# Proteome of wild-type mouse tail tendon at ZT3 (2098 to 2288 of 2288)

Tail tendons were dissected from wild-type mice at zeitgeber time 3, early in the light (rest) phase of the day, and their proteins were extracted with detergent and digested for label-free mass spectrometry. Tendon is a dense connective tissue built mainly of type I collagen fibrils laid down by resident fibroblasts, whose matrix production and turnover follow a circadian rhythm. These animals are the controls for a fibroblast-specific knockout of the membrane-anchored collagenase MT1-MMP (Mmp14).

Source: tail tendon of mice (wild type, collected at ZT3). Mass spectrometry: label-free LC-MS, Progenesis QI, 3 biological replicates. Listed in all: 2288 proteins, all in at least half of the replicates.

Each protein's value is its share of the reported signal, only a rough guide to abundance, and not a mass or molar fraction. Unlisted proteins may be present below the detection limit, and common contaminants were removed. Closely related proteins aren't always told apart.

gene name	name	amount (ppm)
Cck	Cholecystokinin	2
Steap3	Metalloreductase STEAP3	2
Psmd13	26S proteasome non-ATPase regulatory subunit 13	2
Snap23	Synaptosomal-associated protein	2
Tnn	Tenascin-N	2
Rpl28	60S ribosomal protein L28	2
Anp32e	Acidic leucine-rich nuclear phosphoprotein 32 family member E	2
Tgfb1	Transforming growth factor beta-1 proprotein	2
Itpripl2	Inositol 1,4,5-trisphosphate receptor-interacting protein-like 2	2
Tmem30a	Cell cycle control protein 50A	2
Evl	Ena/VASP-like protein	1.9
Psmd5	26S proteasome non-ATPase regulatory subunit 5	1.9
Psma3	Proteasome subunit alpha type-3	1.9
Lima1	LIM domain and actin-binding protein 1	1.9
Ipo5	Putative uncharacterized protein	1.9
Psma1	Proteasome subunit alpha type-1	1.9
Acad9	Complex I assembly factor ACAD9, mitochondrial	1.8
Sdcbp	Syntenin	1.8
Samm50	Sorting and assembly machinery component 50 homolog	1.8
Khdrbs2	KH domain-containing, RNA-binding, signal transduction-associated protein 2	1.8
H6pd	GDH/6PGL endoplasmic bifunctional protein	1.8
Sepsecs	O-phosphoseryl-tRNA(Sec) selenium transferase	1.8
Sacm1l	Phosphatidylinositol-3-phosphatase SAC1	1.8
Sgpl1	Sphingosine-1-phosphate lyase 1	1.8
Loxl3	Lysyl oxidase homolog 3	1.8
Cryz	Quinone oxidoreductase	1.8
Cdc37	Hsp90 co-chaperone Cdc37	1.7
Plod3	Multifunctional procollagen lysine hydroxylase and glycosyltransferase LH3	1.7
Dpm1	Dolichol-phosphate mannosyltransferase subunit 1	1.7
Sqstm1	Sequestosome-1	1.7
Npm1	Nucleophosmin	1.7
Prkg1	cGMP-dependent protein kinase 1	1.7
Prpf40a	Prpf40a protein	1.7
L1cam	Neural cell adhesion molecule L1	1.7
Cd248	Endosialin	1.7
Micos13	MICOS complex subunit MIC13	1.7
Pdlim1	PDZ and LIM domain protein 1	1.7
Sae1	SUMO-activating enzyme subunit 1	1.7
Timm10	Mitochondrial import inner membrane translocase subunit Tim10	1.6
Tnpo1	Transportin-1	1.6
Kctd16	BTB/POZ domain-containing protein KCTD16	1.6
Ctgf	Connective tissue growth factor	1.6
Ppih	Peptidyl-prolyl cis-trans isomerase H	1.6
Galnt2	Polypeptide N-acetylgalactosaminyltransferase	1.5
Blmh	Bleomycin hydrolase	1.5
Skp1	S-phase kinase-associated protein 1	1.5
Aif1	Ionized calcium binding adapter molecule 1	1.5
Fam49b	Protein FAM49B	1.5
Ppil1	Peptidyl-prolyl cis-trans isomerase-like 1	1.5
Srp54	Signal recognition particle subunit SRP54	1.5
Impa1	Inositol monophosphatase 1	1.5
Ier5	Immediate early response 5	1.5
Tollip	Toll-interacting protein	1.5
Bag1	BAG family molecular chaperone regulator 1	1.4
Ssr1	Translocon-associated protein alpha, muscle specific isoform	1.4
Htra3	Serine protease HTRA3	1.4
Mt2	Metallothionein-2	1.4
Dbnl	Drebrin-like protein	1.4
Fam98a	Protein FAM98A	1.4
Tmed5	Transmembrane emp24 domain-containing protein 5	1.4
Vac14	Protein VAC14 homolog	1.4
Tpsb2	Tryptase beta-2	1.4
Smu1	WD40 repeat-containing protein SMU1	1.4
Cyb5b	Putative uncharacterized protein	1.3
Ddx19b	Protein Ddx19b	1.3
Apex1	DNA repair nuclease/redox regulator APEX1	1.3
Gas2	Growth arrest-specific protein 2	1.3
Stn1	CST complex subunit STN1	1.3
Csrp3	Cysteine and glycine-rich protein 3	1.3
Chchd6	MICOS complex subunit	1.3
Tmem87a	Transmembrane protein 87A	1.3
Lrrc15	Leucine-rich repeat-containing protein 15	1.3
Impdh2	Inosine-5'-monophosphate dehydrogenase 2	1.3
Ctnna2	Catenin alpha-2	1.3
Ctsl	Procathepsin L	1.3
Srp72	Srp72 protein	1.3
Ivd	Isovaleryl-CoA dehydrogenase, mitochondrial	1.2
9330159F19Rik	MCG7194, isoform CRA_a	1.2
Metap1	Methionine aminopeptidase 1	1.2
Zfp446	Protein Zfp446	1.2
Npc1	NPC intracellular cholesterol transporter 1	1.2
Vasn	Vasorin	1.2
Ptgr1	Prostaglandin reductase 1	1.2
Erh	Enhancer of rudimentary homolog	1.2
Hibch	3-hydroxyisobutyryl-CoA hydrolase, mitochondrial	1.2
Sgsh	N-sulfoglucosamine sulfohydrolase (Sulfamidase), isoform CRA_e	1.2
Zfp763	Protein Zfp763	1.2
Gnpda1	Glucosamine-6-phosphate deaminase 1	1.1
Psmd14	26S proteasome non-ATPase regulatory subunit 14	1.1
Slk	STE20-like serine/threonine-protein kinase	1.1
Psmb7	Proteasome subunit beta type	1.1
Mmp11	Stromelysin-3	1.1
Fdxr	NADPH:adrenodoxin oxidoreductase, mitochondrial	1.1
Gpx8	Probable glutathione peroxidase 8	1.1
Tnnt1	Troponin T, slow skeletal muscle	1.1
Amdhd2	N-acetylglucosamine-6-phosphate deacetylase	1.1
Fah	Fumarylacetoacetase	1.1
Lancl2	LanC-like protein 2	1.1
Edf1	Endothelial differentiation-related factor 1	1
Ptrh2	Peptidyl-tRNA hydrolase 2, mitochondrial	1
Emc8	ER membrane protein complex subunit 8	1
Kcnt1	Potassium channel subfamily T member 1	1
Gns	N-acetylglucosamine-6-sulfatase	1
Bax	Apoptosis regulator BAX	1
Fam20c	Extracellular serine/threonine protein kinase FAM20C	1
Uqcrh	Cytochrome b-c1 complex subunit 6, mitochondrial	1
Emc10	ER membrane protein complex subunit 10	1
Hmox1	Heme oxygenase 1	0.98
Atp13a1	Endoplasmic reticulum transmembrane helix translocase	0.98
Mat2b	Methionine adenosyltransferase 2 subunit beta	0.97
Rtn2	Reticulon-2	0.97
Rufy3	Protein RUFY3	0.96
Gpc6	Glypican-6	0.94
Vmac	Vimentin-type intermediate filament-associated coiled-coil protein	0.93
Fam91a1	DNA segment, Chr 15, ERATO Doi 621, expressed, isoform CRA_a	0.92
Akr1c21	Aldo-keto reductase family 1 member C21	0.92
Pvalb	Parvalbumin alpha	0.9
Pld4	5'-3' exonuclease PLD4	0.9
C1qbp	Complement component 1 Q subcomponent-binding protein, mitochondrial	0.88
Stx8	Syntaxin-8	0.86
Cnpy2	Protein canopy homolog 2	0.85
Igkv8-28	Protein Igkv8-28	0.85
Cask	Peripheral plasma membrane protein CASK	0.83
Fam234a	Protein FAM234A	0.81
Sts	Steryl-sulfatase	0.81
Csk	Tyrosine-protein kinase CSK	0.8
Rae1	Rae1 protein	0.78
Agps	Alkyldihydroxyacetonephosphate synthase, peroxisomal	0.77
Phf5a	PHD finger-like domain-containing protein 5A	0.76
Tap2	Putative uncharacterized protein	0.75
Bicd2	Bicaudal D homolog 2 (Drosophila), isoform CRA_a	0.75
Slpi	Antileukoproteinase	0.73
Bak1	Bcl-2 homologous antagonist/killer	0.73
Pamr1	Inactive serine protease PAMR1	0.73
Dcakd	Dephospho-CoA kinase domain-containing protein	0.73
Psmd8	Putative uncharacterized protein	0.72
Metap2	Methionine aminopeptidase 2	0.72
Emc2	ER membrane protein complex subunit 2	0.71
Il4ra	Il4ra protein	0.7
Cdc5l	Cell division cycle 5-like protein	0.7
Nop58	Nucleolar protein 58	0.68
Eif3j	Eif3j protein	0.67
Ogfod3	2-oxoglutarate and iron-dependent oxygenase domain-containing protein 3	0.66
Synj2bp	Synaptojanin-2-binding protein	0.65
Q8BLC2	Uncharacterized protein	0.65
Hmox2	Heme oxygenase 2	0.62
Colgalt1	Procollagen galactosyltransferase 1	0.62
Pmpcb	Mitochondrial-processing peptidase subunit beta	0.62
Itgbl1	Integrin beta-like protein 1	0.6
Hs2st1	Heparan sulfate 2-O-sulfotransferase 1	0.6
Sgce	Epsilon-sarcoglycan	0.59
Necap2	Adaptin ear-binding coat-associated protein 2	0.59
Me2	NAD-dependent malic enzyme, mitochondrial	0.59
Ccl8	C-C motif chemokine 8	0.57
CJ032_MOUSE	UPF0693 protein C10orf32 homolog	0.53
Kirrel1	Kin of IRRE-like protein 1	0.52
Sf3a3	Splicing factor 3A subunit 3	0.51
Ctsc	Dipeptidyl peptidase 1	0.5
Ero1a	ERO1-like protein alpha	0.5
Lztfl1	Leucine zipper transcription factor-like protein 1	0.5
Siglec1	Sialoadhesin	0.49
Nrf1	Nuclear respiratory factor 1	0.47
Calb2	Calretinin	0.46
Fbxo6	F-box only protein 6	0.45
Tnfrsf26	Tnfrsf26 protein	0.45
Srek1	Splicing regulatory glutamine/lysine-rich protein 1	0.44
March5	E3 ubiquitin-protein ligase MARCH5	0.44
Oxsr1	Serine/threonine-protein kinase OSR1	0.43
Rnmt	mRNA cap guanine-N(7) methyltransferase	0.39
Bag5	BAG family molecular chaperone regulator 5	0.38
Sfrp1	Secreted frizzled-related protein 1	0.37
Pvr	Ig-like domain-containing protein	0.37
Hdac1	Histone deacetylase 1	0.35
Vps36	Vacuolar protein sorting 36 (Yeast)	0.34
Hdac2	Putative uncharacterized protein	0.34
Edil3	EGF-like repeat and discoidin I-like domain-containing protein 3	0.34
Gm21992	Protein Gm21992	0.33
Sec61a1	Putative uncharacterized protein	0.33
Pla2g4a	Phospholipase A2	0.32
Tnni1	Troponin I, slow skeletal muscle	0.32
Nudt21	Cleavage and polyadenylation specificity factor subunit 5	0.3
Cthrc1	Collagen triple helix repeat-containing protein 1	0.29
Fbln7	Fibulin-7	0.29
Tcirg1	V-type proton ATPase subunit a	0.26
Ctps2	CTP synthase 2	0.18
Marcks	80K protein	0.11
Exosc2	Exosome complex component RRP4	0.076
Soat1	Sterol O-acyltransferase 1	0.056
Kiaa2013	Uncharacterized protein KIAA2013	0.024
Rftn1	Raftlin	0.016
Garin2	Golgi-associated RAB2 interactor protein 2	0.011